# Arabidopsis thaliana At3g07195 – RPM1-interacting protein 4 (RIN4) family protein

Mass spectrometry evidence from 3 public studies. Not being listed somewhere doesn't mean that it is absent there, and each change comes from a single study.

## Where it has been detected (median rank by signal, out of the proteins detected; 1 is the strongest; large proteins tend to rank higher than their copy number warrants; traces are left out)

whole plant | #6500 of 10000 (1 study)

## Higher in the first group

leaves of mature rosette of Arabidopsis thaliana | ciaf1-1 mutant vs wild type Col-0 | 1.3× (n=2)

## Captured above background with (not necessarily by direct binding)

ADP-ribose affinity pull-downs from leaves of Arabidopsis thaliana plants expressing dexamethasone-inducible AvrRpm1-HA, treated with dexamethasone | functional Af1521 macro domain vs non-functional G42E macro domain pull-down | quantified only in Af1521 macro (n=3)